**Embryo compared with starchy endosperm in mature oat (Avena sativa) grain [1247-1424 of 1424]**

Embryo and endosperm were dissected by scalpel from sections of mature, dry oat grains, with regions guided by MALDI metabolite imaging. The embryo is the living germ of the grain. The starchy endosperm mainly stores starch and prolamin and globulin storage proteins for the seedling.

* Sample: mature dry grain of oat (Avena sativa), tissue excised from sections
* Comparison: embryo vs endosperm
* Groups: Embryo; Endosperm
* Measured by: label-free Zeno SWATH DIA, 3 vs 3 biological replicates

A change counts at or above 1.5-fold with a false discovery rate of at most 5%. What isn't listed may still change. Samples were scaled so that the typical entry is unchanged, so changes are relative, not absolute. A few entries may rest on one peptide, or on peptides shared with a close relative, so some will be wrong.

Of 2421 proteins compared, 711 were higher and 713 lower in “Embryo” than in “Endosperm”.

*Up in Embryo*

| symbol | description | organism | fold change | same direction in |
| --- | --- | --- | --- | --- |
| SC35 | Serine/arginine-rich splicing factor SC35 | Arabidopsis thaliana | 1.8× | 3/3 |
| RSZ23 | Serine/arginine-rich splicing factor RSZ23 | Oryza sativa | 1.8× | 3/3 |
| CPN10 | 10 kDa chaperonin, mitochondrial | Arabidopsis thaliana | 1.8× | 3/3 |
| STT3A | Dolichyl-diphosphooligosaccharide--protein glycosyltransferase subunit STT3A | Oryza sativa | 1.8× | 3/3 |
| EMB2731 | ER membrane protein complex subunit 8/9 homolog | Arabidopsis thaliana | 1.8× | 3/3 |
| Os01g0290100 | Putative L-cysteine desulfhydrase 1 | Oryza sativa | 1.8× | 3/3 |
| SAE2 | SUMO-activating enzyme subunit 2 | Arabidopsis thaliana | 1.8× | 3/3 |
| CBP20 | Nuclear cap-binding protein subunit 2 | Oryza sativa | 1.8× | 3/3 |
| SPS4 | Probable sucrose-phosphate synthase 4 | Oryza sativa | 1.8× | 3/3 |
| EIF4B | Eukaryotic translation initiation factor 4B1 | Triticum aestivum | 1.8× | 3/3 |
| RS2Z33 | Serine/arginine-rich splicing factor RS2Z33 | Arabidopsis thaliana | 1.8× | 3/3 |
| CRT | Calreticulin | Zea mays | 1.8× | 3/3 |
| MIC60 | MICOS complex subunit MIC60 | Uncinocarpus reesii | 1.8× | 3/3 |
| CBSCBS2 | SNF1-related protein kinase regulatory subunit gamma-1-like | Arabidopsis thaliana | 1.8× | 3/3 |
| rpap3 | RNA polymerase II-associated protein 3 | Xenopus laevis | 1.8× | 3/3 |
| H2A | Histone H2A | Zea mays | 1.8× | 3/3 |
| AVESA.00001b.r3.7Cg0001100 | uncharacterized |  | 1.8× | 3/3 |
| Os07g0549700 | Probable V-type proton ATPase subunit H | Oryza sativa | 1.8× | 3/3 |
| GDCST | Aminomethyltransferase, mitochondrial | Solanum tuberosum | 1.8× | 3/3 |
| AMPD | Probable AMP deaminase | Oryza sativa | 1.8× | 3/3 |
| UBL5 | Ubiquitin-like protein 5 | Arabidopsis thaliana | 1.8× | 3/3 |
| AVESA.00001b.r3.6Ag0001559 | uncharacterized |  | 1.7× | 3/3 |
| yqjG | Glutathionyl-hydroquinone reductase YqjG | Escherichia coli | 1.7× | 3/3 |
| LIG1 | DNA ligase 1 | Arabidopsis thaliana | 1.7× | 3/3 |
| ACX4 | Acyl-coenzyme A oxidase 4, peroxisomal | Arabidopsis thaliana | 1.7× | 3/3 |
| UCRI | Cytochrome b-c1 complex subunit Rieske, mitochondrial | Zea mays | 1.7× | 3/3 |
| H2B2 | Histone H2B.2 | Triticum aestivum | 1.7× | 3/3 |
| ERD15 | Protein EARLY RESPONSIVE TO DEHYDRATION 15 | Glycine max | 1.7× | 3/3 |
| GLN1-1 | Glutamine synthetase cytosolic isozyme 1-1 | Oryza sativa | 1.7× | 3/3 |
| BXL6 | Probable beta-D-xylosidase 6 | Arabidopsis thaliana | 1.7× | 3/3 |
| TENA2 | Bifunctional TENA2 protein | Zea mays | 1.7× | 3/3 |
| TPRL3 | Tropinone reductase-like 3 | Erythroxylum coca | 1.7× | 3/3 |
| IPK1 | Inositol-pentakisphosphate 2-kinase IPK1 | Oryza sativa | 1.7× | 3/3 |
| SR45A | Serine/arginine-rich splicing factor SR45a | Arabidopsis thaliana | 1.7× | 3/3 |
| LACS8 | Long chain acyl-CoA synthetase 8 | Arabidopsis thaliana | 1.7× | 3/3 |
| NUDT3 | Nudix hydrolase 3 | Arabidopsis thaliana | 1.7× | 3/3 |
| CUL4 | Cullin-4 | Arabidopsis thaliana | 1.7× | 3/3 |
| HSP82 | Heat shock protein 82 | Zea mays | 1.7× | 3/3 |
| FKBP20-1 | Peptidyl-prolyl cis-trans isomerase FKBP20-1 | Arabidopsis thaliana | 1.7× | 3/3 |
| CLO | 110 kDa U5 small nuclear ribonucleoprotein component CLO | Arabidopsis thaliana | 1.7× | 3/3 |
| Xab2 | Pre-mRNA-splicing factor SYF1 | Mus musculus | 1.7× | 3/3 |
| PDIL5-3 | Protein disulfide isomerase-like 5-3 | Oryza sativa | 1.7× | 3/3 |
| Ncln | BOS complex subunit NCLN | Rattus norvegicus | 1.7× | 3/3 |
| SNRPB | Small nuclear ribonucleoprotein-associated protein B' | Gallus gallus | 1.7× | 3/3 |
| RHD3 | Protein ROOT HAIR DEFECTIVE 3 | Oryza sativa | 1.7× | 3/3 |
| IDH1 | Isocitrate dehydrogenase [NAD] regulatory subunit 1, mitochondrial | Arabidopsis thaliana | 1.7× | 3/3 |
| PUR5 | Phosphoribosylformylglycinamidine cyclo-ligase, chloroplastic/mitochondrial | Vigna unguiculata | 1.7× | 3/3 |
| LIF2 | Heterogeneous nuclear ribonucleoprotein Q | Arabidopsis thaliana | 1.7× | 3/3 |
| HSA32 | Protein HEAT-STRESS-ASSOCIATED 32 | Arabidopsis thaliana | 1.7× | 3/3 |
| Os07g0507000 | Probable protein phosphatase 2C 62 | Oryza sativa | 1.6× | 3/3 |
| hbdA | 3-hydroxybutyryl-CoA dehydrogenase | Bradyrhizobium diazoefficiens | 1.6× | 3/3 |
| SWD1 | COMPASS component SWD1 | Saccharomyces cerevisiae | 1.6× | 3/3 |
| At4g18375 | KH domain-containing protein At4g18375 | Arabidopsis thaliana | 1.6× | 3/3 |
| SGS3 | Protein SUPPRESSOR OF GENE SILENCING 3 | Solanum lycopersicum | 1.6× | 3/3 |
| BALDH | Benzaldehyde dehydrogenase, mitochondrial | Antirrhinum majus | 1.6× | 3/3 |
| H2B1 | Histone H2B.1 | Zea mays | 1.6× | 3/3 |
| TUBB4 | Tubulin beta-4 chain | Eleusine indica | 1.6× | 3/3 |
| NUP107 | Nuclear pore complex protein NUP107 | Arabidopsis thaliana | 1.6× | 3/3 |
| MVD2 | Diphosphomevalonate decarboxylase MVD2, peroxisomal | Arabidopsis thaliana | 1.6× | 3/3 |
| EIF4A3A | Eukaryotic initiation factor 4A-III homolog A | Oryza sativa | 1.6× | 3/3 |
| IDI2 | Methylthioribose-1-phosphate isomerase | Hordeum vulgare | 1.6× | 3/3 |
| At2g34160 | Uncharacterized protein At2g34160 | Arabidopsis thaliana | 1.6× | 3/3 |
| RSZ21A | Serine/arginine-rich splicing factor RSZ21A | Oryza sativa | 1.6× | 3/3 |
| UREG | Urease accessory protein G | Oryza sativa | 1.6× | 3/3 |
| GLX2-2 | Hydroxyacylglutathione hydrolase cytoplasmic | Arabidopsis thaliana | 1.6× | 3/3 |
| HSP70 | Heat shock cognate 70 kDa protein | Petunia hybrida | 1.6× | 3/3 |
| MTK1 | Methylthioribose kinase 1 | Oryza sativa | 1.6× | 3/3 |
| SHM4 | Serine hydroxymethyltransferase 4 | Arabidopsis thaliana | 1.6× | 3/3 |
| RSA1 | Protein SHORT ROOT IN SALT MEDIUM 1 | Arabidopsis thaliana | 1.6× | 3/3 |
| ARP4 | Actin-related protein 4 | Oryza sativa | 1.6× | 3/3 |
| CCT3 | T-complex protein 1 subunit gamma | Arabidopsis thaliana | 1.6× | 3/3 |
| OSK1 | Serine/threonine protein kinase OSK1 | Oryza sativa | 1.6× | 3/3 |
| UXS6 | UDP-glucuronic acid decarboxylase 6 | Arabidopsis thaliana | 1.6× | 3/3 |
| SUN2 | SUN domain-containing protein 2 | Arabidopsis thaliana | 1.6× | 3/3 |
| LGUL | Lactoylglutathione lyase | Cicer arietinum | 1.6× | 3/3 |
| COI2 | Coronatine-insensitive protein homolog 2 | Oryza sativa | 1.6× | 3/3 |
| VDAC5 | Mitochondrial outer membrane protein porin 5 | Oryza sativa | 1.6× | 3/3 |
| RE1 | Retrovirus-related Pol polyprotein from transposon RE1 | Arabidopsis thaliana | 1.6× | 3/3 |
| TFCA | Tubulin-folding cofactor A | Arabidopsis thaliana | 1.6× | 3/3 |
| APX4 | Probable L-ascorbate peroxidase 4, peroxisomal | Oryza sativa | 1.5× | 3/3 |
| mcts1 | Malignant T-cell-amplified sequence 1 homolog | Dictyostelium discoideum | 1.5× | 3/3 |
| FUM1 | Fumarate hydratase 1, mitochondrial | Arabidopsis thaliana | 1.5× | 3/3 |
| CCT6A | T-complex protein 1 subunit zeta 1 | Arabidopsis thaliana | 1.5× | 3/3 |
| NFYC6 | Nuclear transcription factor Y subunit C-6 | Oryza sativa | 1.5× | 3/3 |
| emc3 | ER membrane protein complex subunit 3 | Danio rerio | 1.5× | 3/3 |
| MANA | Alpha-mannosidase | Canavalia ensiformis | 1.5× | 3/3 |
| BIG5 | Brefeldin A-inhibited guanine nucleotide-exchange protein 5 | Arabidopsis thaliana | 1.5× | 3/3 |
| PYD1 | Dihydropyrimidine dehydrogenase (NADP(+)), chloroplastic | Arabidopsis thaliana | 1.5× | 3/3 |
| RRP41 | Exosome complex component RRP41 homolog | Arabidopsis thaliana | 1.5× | 3/3 |
| PGKH | Phosphoglycerate kinase, chloroplastic | Triticum aestivum | 1.5× | 3/3 |
| RPT4B | 26S proteasome regulatory subunit S10B homolog B | Arabidopsis thaliana | 1.5× | 3/3 |
| GSTF11 | Glutathione S-transferase F11 | Arabidopsis thaliana | 1.5× | 3/3 |
| GRXC8 | Glutaredoxin-C8 | Oryza sativa | 1.5× | 3/3 |

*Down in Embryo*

| gene | description | matched species | fold change | same direction in |
| --- | --- | --- | --- | --- |
| ALG11 | GDP-Man:Man(3)GlcNAc(2)-PP-Dol alpha-1,2-mannosyltransferase | Arabidopsis thaliana | 1.7× | 3/3 |
| PYL10 | Abscisic acid receptor PYL10 | Oryza sativa | 1.7× | 3/3 |
| HISN4 | Imidazole glycerol phosphate synthase hisHF, chloroplastic | Arabidopsis thaliana | 1.7× | 3/3 |
| At3g16190 | Probable inactive nicotinamidase At3g16190 | Arabidopsis thaliana | 1.7× | 3/3 |
| ALDH6B2 | Methylmalonate-semialdehyde dehydrogenase [acylating], mitochondrial | Arabidopsis thaliana | 1.7× | 3/3 |
| CALM | Calmodulin | Mougeotia scalaris | 1.7× | 3/3 |
| PGKY | Phosphoglycerate kinase, cytosolic | Triticum aestivum | 1.7× | 3/3 |
| MSRA4 | Peptide methionine sulfoxide reductase A4, chloroplastic | Oryza sativa | 1.7× | 3/3 |
| DAPB1 | Probable 4-hydroxy-tetrahydrodipicolinate reductase 1, chloroplastic | Oryza sativa | 1.7× | 3/3 |
| AVESA.00001b.r3.7Ag0000799 | uncharacterized |  | 1.7× | 3/3 |
| NMT1 | Glycylpeptide N-tetradecanoyltransferase 1 | Arabidopsis thaliana | 1.7× | 3/3 |
| VSR7 | Vacuolar-sorting receptor 7 | Arabidopsis thaliana | 1.7× | 3/3 |
| P5CS1 | Delta-1-pyrroline-5-carboxylate synthase 1 | Oryza sativa | 1.7× | 3/3 |
| RAB11C | Ras-related protein Rab11C | Lotus japonicus | 1.7× | 3/3 |
| At5g26710 | Glutamate--tRNA ligase, cytoplasmic | Arabidopsis thaliana | 1.7× | 3/3 |
| SODCC.2 | Superoxide dismutase [Cu-Zn] 4AP | Zea mays | 1.7× | 3/3 |
| HSP21 | Small heat shock protein, chloroplastic | Triticum aestivum | 1.7× | 3/3 |
| ZBP14 | 14 kDa zinc-binding protein | Zea mays | 1.7× | 3/3 |
| KPNB1 | Importin subunit beta-1 | Arabidopsis thaliana | 1.6× | 3/3 |
| IBR5 | Protein-tyrosine-phosphatase IBR5 | Arabidopsis thaliana | 1.6× | 3/3 |
| PVA12 | Vesicle-associated protein 1-2 | Arabidopsis thaliana | 1.6× | 3/3 |
| EDR1 | Serine/threonine-protein kinase EDR1 | Arabidopsis thaliana | 1.6× | 3/3 |
| B''ALPHA/B''DELTA | Serine/threonine protein phosphatase 2A regulatory subunit B''alpha | Arabidopsis thaliana | 1.6× | 3/3 |
| asd | Aspartate-semialdehyde dehydrogenase | Synechocystis sp. | 1.6× | 3/3 |
| OST48 | Dolichyl-diphosphooligosaccharide--protein glycosyltransferase 48 kDa subunit | Oryza sativa | 1.6× | 3/3 |
| CYP40 | Peptidyl-prolyl cis-trans isomerase CYP40 | Arabidopsis thaliana | 1.6× | 3/3 |
| At4g13780 | Methionine--tRNA ligase, cytoplasmic | Arabidopsis thaliana | 1.6× | 3/3 |
| ARF2 | ADP-ribosylation factor 2 | Dictyostelium discoideum | 1.6× | 3/3 |
| PVA22 | Vesicle-associated protein 2-2 | Arabidopsis thaliana | 1.6× | 3/3 |
| RACK1A | Small ribosomal subunit protein RACK1z | Oryza sativa | 1.6× | 3/3 |
| E134 | Endo-1,3;1,4-beta-D-glucanase | Zea mays | 1.6× | 3/3 |
| AVESA.00001b.r3.4Ag0000417 | uncharacterized |  | 1.6× | 3/3 |
| At2g39960 | Signal peptidase complex subunit 2 | Arabidopsis thaliana | 1.6× | 3/3 |
| FKBP15-1 | Peptidyl-prolyl cis-trans isomerase FKBP15-1 | Arabidopsis thaliana | 1.6× | 3/3 |
| ORP3C | Oxysterol-binding protein-related protein 3C | Arabidopsis thaliana | 1.6× | 3/3 |
| LTA2 | Dihydrolipoyllysine-residue acetyltransferase component 4 of pyruvate dehydrogenase complex, chloroplastic | Arabidopsis thaliana | 1.6× | 3/3 |
| TIC110 | Protein TIC110, chloroplastic | Arabidopsis thaliana | 1.6× | 3/3 |
| FAHD2 | Oxaloacetate tautomerase FAHD2, mitochondrial | Oryza sativa | 1.6× | 3/3 |
| ufd1 | Ubiquitin fusion degradation protein 1 homolog | Dictyostelium discoideum | 1.6× | 3/3 |
| GSVIVT00026920001 | Probable polygalacturonase | Vitis vinifera | 1.6× | 3/3 |
| SNX1 | Sorting nexin 1 | Arabidopsis thaliana | 1.6× | 3/3 |
| Os03g0406200 | Elongation factor 1-delta 2 | Oryza sativa | 1.6× | 3/3 |
| PGM1 | Phosphoglucomutase, cytoplasmic | Bromus inermis | 1.6× | 3/3 |
| SYS | Serine--tRNA ligase | Helianthus annuus | 1.6× | 3/3 |
| SAD2 | Importin beta-like SAD2 | Arabidopsis thaliana | 1.6× | 3/3 |
| CSN7 | COP9 signalosome complex subunit 7 | Arabidopsis thaliana | 1.6× | 3/3 |
| Os09g0533100 | Pantothenate kinase 2 | Oryza sativa | 1.6× | 3/3 |
| HEMB | Delta-aminolevulinic acid dehydratase, chloroplastic | Oryza sativa | 1.6× | 3/3 |
| 1433A | 14-3-3-like protein A | Hordeum vulgare | 1.6× | 3/3 |
| AHP1 | Histidine-containing phosphotransfer protein 1 | Oryza sativa | 1.6× | 3/3 |
| SNX2A | Sorting nexin 2A | Arabidopsis thaliana | 1.6× | 3/3 |
| IBI1 | Aspartate--tRNA ligase 2, cytoplasmic | Arabidopsis thaliana | 1.6× | 3/3 |
| UBC36 | Ubiquitin-conjugating enzyme E2 36 | Arabidopsis thaliana | 1.6× | 3/3 |
| MDHC | Malate dehydrogenase, cytoplasmic | Zea mays | 1.6× | 3/3 |
| CSN6 | COP9 signalosome complex subunit 6 | Oryza sativa | 1.6× | 3/3 |
| AVESA.00001b.r3.4Cg0001571 | uncharacterized |  | 1.6× | 3/3 |
| ltnD | L-threonate dehydrogenase | Cupriavidus necator | 1.6× | 3/3 |
| ACT1 | Actin-1 | Oryza sativa | 1.6× | 3/3 |
| SAHH | Adenosylhomocysteinase | Triticum aestivum | 1.6× | 3/3 |
| DWF5 | 7-dehydrocholesterol reductase | Arabidopsis thaliana | 1.6× | 3/3 |
| Os03g0708100 | Phytanoyl-CoA dioxygenase 1 | Oryza sativa | 1.6× | 3/3 |
| HMGS | Hydroxymethylglutaryl-CoA synthase | Arabidopsis thaliana | 1.6× | 3/3 |
| TOL3 | TOM1-like protein 3 | Arabidopsis thaliana | 1.6× | 3/3 |
| Os02g0506500 | Ubiquitin-like modifier-activating enzyme 5 | Oryza sativa | 1.6× | 3/3 |
| RPL24B | Large ribosomal subunit protein eL24y | Arabidopsis thaliana | 1.6× | 3/3 |
| yrpB | Probable nitronate monooxygenase | Bacillus subtilis | 1.5× | 3/3 |
| YCHF1 | Obg-like ATPase 1 | Oryza sativa | 1.5× | 3/3 |
| F16P2 | Fructose-1,6-bisphosphatase, cytosolic | Oryza coarctata | 1.5× | 3/3 |
| ERDJ2 | DnaJ protein ERDJ2 | Oryza sativa | 1.5× | 3/3 |
| Tbc1d15 | TBC1 domain family member 15 | Mus musculus | 1.5× | 3/3 |
| PSAT2 | Phosphoserine aminotransferase 2, chloroplastic | Arabidopsis thaliana | 1.5× | 3/3 |
| CAHC | Carbonic anhydrase, chloroplastic | Hordeum vulgare | 1.5× | 3/3 |
| ASP1 | Aspartate aminotransferase, mitochondrial | Arabidopsis thaliana | 1.5× | 3/3 |
| At5g06830 | CDK5RAP3 protein homolog | Arabidopsis thaliana | 1.5× | 3/3 |
| LGALDH | L-galactose dehydrogenase | Arabidopsis thaliana | 1.5× | 3/3 |
| HIR1 | Hypersensitive-induced response protein 1 | Oryza sativa | 1.5× | 3/3 |
| RALF23 | Rapid alkalinization factor 23 | Arabidopsis thaliana | 1.5× | 3/3 |
| Os07g0201100 | Coatomer subunit gamma-2 | Oryza sativa | 1.5× | 3/3 |
| GLB | Nitrogen regulatory protein P-II homolog | Oryza sativa | 1.5× | 3/3 |
| HSK | Homoserine kinase | Arabidopsis thaliana | 1.5× | 3/3 |
| At3g04780 | PITH domain-containing protein At3g04780 | Arabidopsis thaliana | 1.5× | 3/3 |
| Os02g0149800 | Probable protein phosphatase 2C 10 | Oryza sativa | 1.5× | 3/3 |
| ptrB | Protease 2 | Moraxella lacunata | 1.5× | 3/3 |
| Os04g0119400 | Pyruvate dehydrogenase E1 component subunit alpha-3, chloroplastic | Oryza sativa | 1.5× | 3/3 |
| AVESA.00001b.r3.2Ag0001226 | uncharacterized |  | 1.5× | 3/3 |